## AGPL2 (Glucose-1-phosphate adenylyltransferase large subunit 2, cytosolic), Oryza sativa

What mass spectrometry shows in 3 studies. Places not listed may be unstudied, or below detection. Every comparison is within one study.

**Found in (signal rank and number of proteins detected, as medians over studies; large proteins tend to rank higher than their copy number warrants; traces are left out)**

seed	rank 8 of 6000 (1 study)
leaf (Oryza sativa with Magnaporthe oryzae)	rank 61 of 2300 (1 study)

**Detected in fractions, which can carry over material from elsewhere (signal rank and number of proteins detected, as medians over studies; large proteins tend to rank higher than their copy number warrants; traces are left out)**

mature grain, starch granules	rank 12 of 1200 (1 study)

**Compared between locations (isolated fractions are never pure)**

seed vs leaf, in Oryza sativa: 200-fold higher (n=3)